== holB (DNA polymerase III subunit delta') in Pseudomonas putida ==

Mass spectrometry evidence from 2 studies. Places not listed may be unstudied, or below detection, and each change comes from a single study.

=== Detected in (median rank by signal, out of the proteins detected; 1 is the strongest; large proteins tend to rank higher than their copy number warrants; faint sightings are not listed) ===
  cultured cells; no. 2500 of 3700 (1 study)

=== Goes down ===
  CRISPRi PP_0368+PP_0751+PP_0812 vs control strain [Pseudomonas putida KT2440 CRISPRi strains engineered for isoprenol production]: 4.6-fold (n=3)
  CRISPRi PP_0368+PP_0812+PP_4189 vs control strain [Pseudomonas putida KT2440 CRISPRi strains engineered for isoprenol production]: 6.1-fold (n=3)
  CRISPRi PP_0812+PP_0813+PP_1317 vs control strain [Pseudomonas putida KT2440 CRISPRi strains engineered for isoprenol production]: 3.8-fold (n=3)
  CRISPRi PP_0813+PP_0814+PP_0815 vs control strain [Pseudomonas putida KT2440 CRISPRi strains engineered for isoprenol production]: 5.4-fold (n=3)